# Actin-related protein 2/3 complex subunit 5 (JEQ12_003942) in Ovis aries [A0A835ZZY2]

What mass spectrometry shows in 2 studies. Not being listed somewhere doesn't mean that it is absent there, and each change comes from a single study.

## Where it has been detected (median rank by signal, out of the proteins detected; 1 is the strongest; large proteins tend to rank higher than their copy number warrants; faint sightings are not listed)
liver | no. 1200 of 4800 (1 study)

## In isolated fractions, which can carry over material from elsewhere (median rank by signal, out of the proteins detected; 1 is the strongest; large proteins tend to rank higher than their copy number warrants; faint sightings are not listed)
amniotic epithelial cells, microvesicle-depleted culture medium | no. 360 of 2100 (1 study)
amniotic epithelial cells, culture medium | no. 560 of 2400 (1 study)